== PS 20:4_20:4 ==

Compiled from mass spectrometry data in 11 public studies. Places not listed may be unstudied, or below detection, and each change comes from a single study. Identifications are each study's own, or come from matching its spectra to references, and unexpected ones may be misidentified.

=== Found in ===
  liver (Mus musculus) — 3 studies
  basal ganglia (Mus musculus) — 2 studies
  cerebellum (Mus musculus) — 2 studies
  cerebral cortex (Mus musculus) — 2 studies
  hippocampus (Mus musculus) — 2 studies
  hypothalamus (Mus musculus) — 2 studies
  medulla (Mus musculus) — 2 studies
  midbrain (Mus musculus) — 2 studies
  olfactory bulb (Mus musculus) — 2 studies
  pons (Mus musculus) — 2 studies
  thalamus (Mus musculus) — 2 studies
  blood (Homo sapiens) — 1 study
  Hep3B cells (Homo sapiens) — 1 study
  brown adipose tissue (Mus musculus) — 1 study
  kidney (Mus musculus) — 1 study
  skeletal muscle (Mus musculus) — 1 study
  testis (Mus musculus) — 1 study
  lung airways (Mus musculus) — 1 study
  liver tumor (Mus musculus) — 1 study
  blood serum (Rattus norvegicus) — 1 study
  heart (Rattus norvegicus) — 1 study
  kidney (Rattus norvegicus) — 1 study

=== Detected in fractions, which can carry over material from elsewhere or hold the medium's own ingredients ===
  heart, mitochondria (Mus musculus) — 1 study

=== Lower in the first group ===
  liver of 8-10 week old male C57BL/6J mice; Fads2 knockout vs wild type: 2.1x (n=3)
  testis of 8-10 week old male C57BL/6J mice; Fads2 knockout vs wild type: 23x (n=3)